**Macaca mulatta Spermine synthase (SMS)**

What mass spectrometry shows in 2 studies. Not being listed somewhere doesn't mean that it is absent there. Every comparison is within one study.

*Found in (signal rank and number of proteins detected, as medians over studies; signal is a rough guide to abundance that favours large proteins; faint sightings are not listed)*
* adrenal gland: no. 1100 of 7100 (1 study)
* fallopian tube: no. 1100 of 6400 (1 study)
* pituitary gland: no. 1600 of 7200 (1 study)
* duodenum: no. 1800 of 5900 (1 study)
* kidney: no. 1800 of 5900 (1 study)
* cecum: no. 1900 of 6500 (1 study)
* uterus: no. 1700 of 4800 (1 study)
* seminal plasma: no. 990 of 1600 (1 study)
* ileocecum: no. 1800 of 5300 (1 study)
* superior temporal gyrus: no. 2200 of 6000 (1 study)
* frontal pole: no. 2300 of 6000 (1 study)
* spleen: no. 2900 of 6400 (1 study)
* stomach: no. 3200 of 6600 (1 study)
* hypothalamus: no. 3200 of 6100 (1 study)
* hippocampus: no. 3600 of 5800 (1 study)